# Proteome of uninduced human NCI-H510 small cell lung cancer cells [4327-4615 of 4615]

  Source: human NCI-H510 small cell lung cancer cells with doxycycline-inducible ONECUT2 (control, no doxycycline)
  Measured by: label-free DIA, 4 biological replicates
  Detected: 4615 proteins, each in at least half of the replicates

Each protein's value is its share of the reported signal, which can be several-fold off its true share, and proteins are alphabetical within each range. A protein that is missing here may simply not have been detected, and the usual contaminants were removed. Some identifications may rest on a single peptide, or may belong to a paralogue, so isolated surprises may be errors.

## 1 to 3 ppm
gene_name,description
AGO3,Protein argonaute-3
APOBEC3F,DNA dC->dU-editing enzyme APOBEC-3F
ARSB,Arylsulfatase B
BCKDHA,"2-oxoisovalerate dehydrogenase subunit alpha, mitochondrial"
BMI1,Polycomb complex protein BMI-1
BRD9,Bromodomain-containing protein 9
CALCOCO2,Calcium-binding and coiled-coil domain-containing protein 2
CAMK2D,Calcium/calmodulin-dependent protein kinase type II subunit delta
CASP8,Caspase-8
CDC42BPB,Serine/threonine-protein kinase MRCK beta
CDV3,Protein CDV3 homolog
CEP131,Centrosomal protein of 131 kDa
CEP170,Centrosomal protein of 170 kDa
CTAG1A,Cancer/testis antigen 1
CTCF,Transcriptional repressor CTCF
CTNNAL1,Alpha-catulin
DDX28,Probable ATP-dependent RNA helicase DDX28
DHRS11,Dehydrogenase/reductase SDR family member 11
EDRF1,Erythroid differentiation-related factor 1
EEFSEC,Selenocysteine-specific elongation factor
EIF1,Eukaryotic translation initiation factor 1
FLVCR1,Choline/ethanolamine transporter FLVCR1
GLIPR2,Golgi-associated plant pathogenesis-related protein 1
GLTP,Glycolipid transfer protein
GOLM2,Protein GOLM2
GPAT4,Glycerol-3-phosphate acyltransferase 4
GSDME,Gasdermin-E
H2BC5,Histone H2B type 1-D
HERC5,E3 ISG15--protein ligase HERC5
HIP1,Huntingtin-interacting protein 1
HM13,Signal peptide peptidase
HOOK3,Protein Hook homolog 3
HOXA10,Homeobox protein Hox-A10
HPS6,BLOC-2 complex member HPS6
HS1BP3,HCLS1-binding protein 3
HTRA1,Serine protease HTRA1
KAT6A,Histone acetyltransferase KAT6A
KHDC4,KH homology domain-containing protein 4
KMT2C,Histone-lysine N-methyltransferase 2C
LIN54,Protein lin-54 homolog
LSS,Lanosterol synthase
LY6K,Lymphocyte antigen 6K
LYPLAL1,Lysophospholipase-like protein 1
MAGEA10,Melanoma-associated antigen 10
MAP4K3,Mitogen-activated protein kinase kinase kinase kinase 3
MRGPRX4,Mas-related G-protein coupled receptor member X4
MRI1,Methylthioribose-1-phosphate isomerase
MRM3,"rRNA methyltransferase 3, mitochondrial"
MRPL4,Large ribosomal subunit protein uL4m
NCOR1,Nuclear receptor corepressor 1
NDUFC2,NADH dehydrogenase [ubiquinone] 1 subunit C2
OTUD3,OTU domain-containing protein 3
PAICS,Bifunctional phosphoribosylaminoimidazole carboxylase/phosphoribosylaminoimidazole succinocarboxamide synthetase
PARD6G/PARD6B/PARD6A,Partitioning defective 6 homolog gamma
PARVB/PARVA,Beta-parvin
PCCB,"Propionyl-CoA carboxylase beta chain, mitochondrial"
PEX13,Peroxisomal membrane protein PEX13
PIP4K2A,Phosphatidylinositol 5-phosphate 4-kinase type-2 alpha
PKNOX1,Homeobox protein PKNOX1
PLEKHG4B,Pleckstrin homology domain-containing family G member 4B
PRPF6,Pre-mRNA-processing factor 6
RABEP1,Rab GTPase-binding effector protein 1
RFK,Riboflavin kinase
RRN3P2/RRN3,Putative RRN3-like protein RRN3P2
RTN1,Reticulon-1
SARDH,"Sarcosine dehydrogenase, mitochondrial"
SIGIRR,Single Ig IL-1-related receptor
SIRT3,"NAD-dependent protein deacetylase sirtuin-3, mitochondrial"
SLAIN2,SLAIN motif-containing protein 2
SLC29A1,Equilibrative nucleoside transporter 1
SNCA,Alpha-synuclein
SNX4,Sorting nexin-4
SPAST,Spastin
STMN3,Stathmin-3
TAX1BP3,Tax1-binding protein 3
TBC1D10A,TBC1 domain family member 10A
TENT4B,Terminal nucleotidyltransferase 4B
TRAPPC11,Trafficking protein particle complex subunit 11
TRIM56,E3 ubiquitin-protein ligase TRIM56
TRMT10A,tRNA methyltransferase 10 homolog A
TTF2,Transcription termination factor 2
UBAC1,Ubiquitin-associated domain-containing protein 1
UBE2L6,Ubiquitin/ISG15-conjugating enzyme E2 L6
UBE3C,Ubiquitin-protein ligase E3C
USP13,Ubiquitin carboxyl-terminal hydrolase 13
WFDC2,WAP four-disulfide core domain protein 2
ZBTB14,Zinc finger and BTB domain-containing protein 14

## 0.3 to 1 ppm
gene_name,name
ACTR6,Actin-related protein 6
ADAM17,Disintegrin and metalloproteinase domain-containing protein 17
ADPGK,ADP-dependent glucokinase
AFG2B,ATPase family gene 2 protein homolog B
AKTIP,AKT-interacting protein
ANKRD54,Ankyrin repeat domain-containing protein 54
AP3B2,AP-3 complex subunit beta-2
APOBEC3C,DNA dC->dU-editing enzyme APOBEC-3C
APTX,Aprataxin
ARFGEF1,Brefeldin A-inhibited guanine nucleotide-exchange protein 1
ARHGAP27,Rho GTPase-activating protein 27
ARSA,Arylsulfatase A
ASDURF,ASNSD1 upstream open reading frame protein
ATR,Serine/threonine-protein kinase ATR
ATXN2,Ataxin-2
BUB1B,Mitotic checkpoint serine/threonine-protein kinase BUB1 beta
C2CD4C,C2 calcium-dependent domain-containing protein 4C
CAAP1,Caspase activity and apoptosis inhibitor 1
CACNB4/CACNB3/CACNB1,Voltage-dependent L-type calcium channel subunit beta-4
CAP1,Adenylyl cyclase-associated protein 1
CARMIL1,F-actin-uncapping protein LRRC16A
CAS1_BOVIN,Contaminant #3
CCNT2,Cyclin-T2
CDC16,Cell division cycle protein 16 homolog
CNRIP1,CB1 cannabinoid receptor-interacting protein 1
COPRS,Coordinator of PRMT5 and differentiation stimulator
COPS8,COP9 signalosome complex subunit 8
CPLX1,Complexin-1
CYRIB,CYFIP-related Rac1 interactor B
DCAF8,DDB1- and CUL4-associated factor 8
DDX55,ATP-dependent RNA helicase DDX55
DENND10P1/DENND10,Putative DENN domain-containing protein 10 B
DVL2/DVL3,Segment polarity protein dishevelled homolog DVL-2
EIF1AD,Probable RNA-binding protein EIF1AD
ELP2,Elongator complex protein 2
EML2,Echinoderm microtubule-associated protein-like 2
EML3,Echinoderm microtubule-associated protein-like 3
ENTPD6,Ectonucleoside triphosphate diphosphohydrolase 6
EPB41L3,Band 4.1-like protein 3
EPN2,Epsin-2
ETNK1,Ethanolamine kinase 1
FAT4,Protocadherin Fat 4
FHIP2A,FHF complex subunit HOOK interacting protein 2A
FKBP15,FK506-binding protein 15
FMR1,Fragile X messenger ribonucleoprotein 1
GABPB1,GA-binding protein subunit beta-1
GALNT5,Polypeptide N-acetylgalactosaminyltransferase 5
GATAD1,GATA zinc finger domain-containing protein 1
GEMIN2,Gem-associated protein 2
GRIA3,Glutamate receptor 3
GTPBP6,Putative GTP-binding protein 6
GUK1,Guanylate kinase
H3C15,Histone H3.2
HABP2,Factor VII-activating protease
HACE1,E3 ubiquitin-protein ligase HACE1
HPSE,Heparanase
IFT52,Intraflagellar transport protein 52 homolog
IFT74,Intraflagellar transport protein 74 homolog
INTS13,Integrator complex subunit 13
JUN,Transcription factor Jun
KDM5B,Lysine-specific demethylase 5B
KIF18B,Kinesin-like protein KIF18B
KIF5A,Kinesin heavy chain isoform 5A
KLC3,Kinesin light chain 3
MAGED1,Melanoma-associated antigen D1
MAP4K5,Mitogen-activated protein kinase kinase kinase kinase 5
MAPKAPK2,MAP kinase-activated protein kinase 2
MB,Myoglobin
MCRIP2,MAPK regulated corepressor interacting protein 2
MCUR1,Mitochondrial calcium uniporter regulator 1
METTL15,12S rRNA N(4)-cytidine methyltransferase METTL15
MFN1,Mitofusin-1
MIB2,E3 ubiquitin-protein ligase MIB2
MISP3,Uncharacterized protein MISP3
MLLT11,Protein AF1q
MLYCD,"Malonyl-CoA decarboxylase, mitochondrial"
MRPL40,Large ribosomal subunit protein mL40
MSTO1,Protein misato homolog 1
MVB12B,Multivesicular body subunit 12B
MYO18A,Unconventional myosin-XVIIIa
NAPB,Beta-soluble NSF attachment protein
NEFM,Neurofilament medium polypeptide
NFRKB,Nuclear factor related to kappa-B-binding protein
NPC1,NPC intracellular cholesterol transporter 1
NUDT8,Mitochondrial coenzyme A diphosphatase NUDT8
NUP188,Nucleoporin NUP188
NUSAP1,Nucleolar and spindle-associated protein 1
OTUD4,OTU domain-containing protein 4
PALS1,Protein PALS1
PEPD,Xaa-Pro dipeptidase
PEX19,Peroxisomal biogenesis factor 19
PI4K2B,Phosphatidylinositol 4-kinase type 2-beta
PIGX,"GPI alpha-1,4-mannosyltransferase I, stabilizing subunit"
PIK3C2A,Phosphatidylinositol 4-phosphate 3-kinase C2 domain-containing subunit alpha
PLEKHA1,Pleckstrin homology domain-containing family A member 1
PLXNA2,Plexin-A2
PMS1,PMS1 protein homolog 1
POLG2,DNA polymerase subunit gamma-2
POMK,Protein O-mannose kinase
PREPL,Prolyl endopeptidase-like
PRKD2,Serine/threonine-protein kinase D2
PRRC2B,Protein PRRC2B
PRUNE1,Exopolyphosphatase PRUNE1
PSAP,Prosaposin
PTDSS1,Phosphatidylserine synthase 1
RALGAPA2,Ral GTPase-activating protein subunit alpha-2
RBBP9,Serine hydrolase RBBP9
RBKS,Ribokinase
RBM15B,Putative RNA-binding protein 15B
RBM34,RNA-binding protein 34
RCAN1,Calcipressin-1
RIC8A,Chaperone Ric-8A
RLIG1,RNA ligase 1
RMND5A,E3 ubiquitin-protein transferase RMND5A
RNF113A,E3 ubiquitin-protein ligase RNF113A
SDR39U1,Epimerase family protein SDR39U1
SEC24A,Protein transport protein Sec24A
SETD2,Histone-lysine N-methyltransferase SETD2
SFXN4,Sideroflexin-4
SMG1,Serine/threonine-protein kinase SMG1
SNX16,Sorting nexin-16
STN1,CST complex subunit STN1
TAF12,Transcription initiation factor TFIID subunit 12
TCTN3,Tectonic-3
TJP3,Tight junction protein ZO-3
TLE5,TLE family member 5
TMEM209,Transmembrane protein 209
TMLHE,"Trimethyllysine dioxygenase, mitochondrial"
TNS1,Tensin-1
TRA2B,Transformer-2 protein homolog beta
TRIM33,E3 ubiquitin-protein ligase TRIM33
TSPAN31,Tetraspanin-31
TTC21B,Tetratricopeptide repeat protein 21B
TUBGCP6,Gamma-tubulin complex component 6
TWSG1,Twisted gastrulation protein homolog 1
UBE2F,NEDD8-conjugating enzyme UBE2F
VANGL1,Vang-like protein 1
VBP1,Prefoldin subunit 3
VPS35L,VPS35 endosomal protein-sorting factor-like
WDR35,WD repeat-containing protein 35
WDR55,WD repeat-containing protein 55
WDR62,WD repeat-containing protein 62
ZBED1,E3 SUMO-protein ligase ZBED1
ZFP2,Zinc finger protein ZFP2
ZFYVE19,Abscission/NoCut checkpoint regulator
ZNF646,Zinc finger protein 646

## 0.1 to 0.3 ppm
gene,name
ACACB,Acetyl-CoA carboxylase 2
ACOD1,Cis-aconitate decarboxylase
AK6,Adenylate kinase isoenzyme 6
B4GAT1,"Beta-1,4-glucuronyltransferase 1"
BOLA3,BolA-like protein 3
BORCS7,BLOC-1-related complex subunit 7
CAMK2G,Calcium/calmodulin-dependent protein kinase type II subunit gamma
CEP41,Centrosomal protein of 41 kDa
CFAP418,Cilia- and flagella-associated protein 418
COG3,Conserved oligomeric Golgi complex subunit 3
CTNNBIP1,Beta-catenin-interacting protein 1
DTX3L,E3 ubiquitin-protein ligase DTX3L
ECD,Protein ecdysoneless homolog
EMC3,ER membrane protein complex subunit 3
FADD,FAS-associated death domain protein
GEMIN6,Gem-associated protein 6
JTB,Protein JTB
KDM5C,Lysine-specific demethylase 5C
KIFC3,Kinesin-like protein KIFC3
MEN1,Menin
P4HTM,Transmembrane prolyl 4-hydroxylase
PHYH,"Phytanoyl-CoA dioxygenase, peroxisomal"
PIK3CD,"Phosphatidylinositol 4,5-bisphosphate 3-kinase catalytic subunit delta isoform"
PIK3R2,Phosphatidylinositol 3-kinase regulatory subunit beta
PRAME,Melanoma antigen preferentially expressed in tumors
RFC3,Replication factor C subunit 3
RPF2,Ribosome production factor 2 homolog
RRP36,Ribosomal RNA processing protein 36 homolog
SEPTIN4,Septin-4
SPAG7,Sperm-associated antigen 7
TAOK1,Serine/threonine-protein kinase TAO1
TFCP2,Alpha-globin transcription factor CP2
TMEM167A,Protein kish-A
TNRC6B,Trinucleotide repeat-containing gene 6B protein
TSC22D1,TSC22 domain family protein 1
ULK3,Serine/threonine-protein kinase ULK3
USP7,Ubiquitin carboxyl-terminal hydrolase 7
XPO6,Exportin-6
ZNF320/ZNF845,Zinc finger protein 320

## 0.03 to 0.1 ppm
gene,protein
AP2M1,AP-2 complex subunit mu
ARPP19,cAMP-regulated phosphoprotein 19
BMP8B/BMP8A,Bone morphogenetic protein 8B
MARK2,Serine/threonine-protein kinase MARK2
NAA25,"N-alpha-acetyltransferase 25, NatB auxiliary subunit"
NDUFA13,NADH dehydrogenase [ubiquinone] 1 alpha subcomplex subunit 13
PABPC1,Polyadenylate-binding protein 1
PXN,Paxillin
RTN4RL2,Reticulon-4 receptor-like 2
TACC2,Transforming acidic coiled-coil-containing protein 2
TUT4,Terminal uridylyltransferase 4
ZC2HC1A,Zinc finger C2HC domain-containing protein 1A
ZIC5,Zinc finger protein ZIC 5

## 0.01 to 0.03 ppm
symbol,description
SALL3/SALL1/SALL2,Sal-like protein 3
TUBA8,Tubulin alpha-8 chain

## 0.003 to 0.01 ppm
gene,name
ACTL6A,Actin-like protein 6A
RAB4B,Ras-related protein Rab-4B